MINAR1, Major intrinsically disordered Notch2-binding receptor 1, Homo sapiens

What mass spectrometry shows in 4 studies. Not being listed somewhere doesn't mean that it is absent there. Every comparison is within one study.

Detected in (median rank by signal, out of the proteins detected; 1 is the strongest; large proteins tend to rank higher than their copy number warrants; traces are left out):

* PANC-1 cells  #5200 of 8600 (1 study)

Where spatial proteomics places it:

* plasma membrane  iNeurons

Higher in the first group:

* day 14 of neuronal differentiation vs undifferentiated iPSCs — human KOLF2.1J iPSCs differentiated into neurons in culture — quantified only in day 14 (n=5)
* day 21 of neuronal differentiation vs undifferentiated iPSCs — human KOLF2.1J iPSCs differentiated into neurons in culture — quantified only in day 21 (n=5)
* day 28 of neuronal differentiation vs undifferentiated iPSCs — human KOLF2.1J iPSCs differentiated into neurons in culture — quantified only in day 28 (n=5)

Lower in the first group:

* HSV-1 (MOI 0.1, 5 days) vs mock infection — human iPSC-derived (KOLF2.1J) neurons differentiated for 21 days — quantified only in mock 5 d (n=3)